## Os06g0104300 – Os06g0104300 protein, Oryza sativa

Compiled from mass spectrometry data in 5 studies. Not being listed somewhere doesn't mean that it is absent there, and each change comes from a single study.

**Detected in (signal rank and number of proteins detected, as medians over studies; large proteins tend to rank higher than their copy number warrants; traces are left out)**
• shoot — #1100 of 4300 (1 study)
• shoot (Oryza sativa with Rhizoctonia solani) — #1100 of 4300 (1 study)
• seed — #1400 of 6000 (1 study)
• leaf — #2000 of 7500 (3 studies, 1200 to 3600)
• seedling — #1800 of 4200 (1 study)

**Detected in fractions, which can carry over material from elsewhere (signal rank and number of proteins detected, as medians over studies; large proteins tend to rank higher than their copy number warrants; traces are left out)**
• shoot, extracellular vesicles (Oryza sativa with Rhizoctonia solani) — #450 of 3300 (1 study)
• shoot, extracellular vesicles — #600 of 3900 (1 study)